**Arabidopsis thaliana pgm1 mutant leaf proteins after 72 h combined chilling and high light versus control**

Starchless pgm1 plants, which lack plastidic phosphoglucomutase, were grown for 42 days at 50 µmol/m²/s and 22/18 °C. They were then exposed for 72 h to 5 °C under 300 µmol/m²/s light. Rosette leaves were compared with those of mutant plants kept under control conditions, both sampled 3 h into the light period.

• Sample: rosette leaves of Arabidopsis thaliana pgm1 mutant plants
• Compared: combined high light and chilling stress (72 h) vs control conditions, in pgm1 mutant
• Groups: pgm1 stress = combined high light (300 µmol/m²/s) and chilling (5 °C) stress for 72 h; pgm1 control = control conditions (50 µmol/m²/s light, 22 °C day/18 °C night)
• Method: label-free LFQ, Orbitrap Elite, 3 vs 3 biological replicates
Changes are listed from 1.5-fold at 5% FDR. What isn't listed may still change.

Of 1443 proteins tested, 9 were higher and 1 lower in “pgm1 stress” than in “pgm1 control”.

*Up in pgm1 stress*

| id | accession | description | fold | consistent replicates |
| --- | --- | --- | --- | --- |
| AT1G16850.1 | AT1G16850.1 | unknown protein | 12x | 3/3 |
| RD29A | Q06738 | Low-temperature-induced 78 kDa protein | 10x | 3/3 |
| IPS1/IPS3 | P42801 | Inositol-3-phosphate synthase isozyme 1 | 4.4x | 3/3 |
| RHM1 | Q9SYM5 | Trifunctional UDP-glucose 4,6-dehydratase/UDP-4-keto-6-deoxy-D-glucose 3,5-epimerase/UDP-4-keto-L-rhamnose-reductase RHM1 | 4x | 3/3 |
| RBG4 | Q9LIS2 | Glycine-rich RNA-binding protein 4, mitochondrial | 3.6x | 3/3 |
| BCAT4 | Q9LE06 | Methionine aminotransferase BCAT4 | 3.3x | 3/3 |
| P5CSB | P54888 | Delta-1-pyrroline-5-carboxylate synthase B | 3.3x | 3/3 |
| PAP1 | O81439 | Probable plastid-lipid-associated protein 1, chloroplastic | 1.9x | 3/3 |
| COR15B | Q9SIN5 | Protein COLD-REGULATED 15B, chloroplastic | 1.7x | 3/3 |

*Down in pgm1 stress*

| gene | accession | protein name | fold | consistent replicates |
| --- | --- | --- | --- | --- |
| BG2 | P33157 | Glucan endo-1,3-beta-glucosidase, acidic isoform | 2.6x | 2/2 |

The increases centre on cold and osmotic acclimation. They include RD29A and COR15B, the proline-synthesis enzyme P5CSB, and inositol-3-phosphate synthase, which makes the precursor of the compatible solute myo-inositol. The glucanase BG2 falls.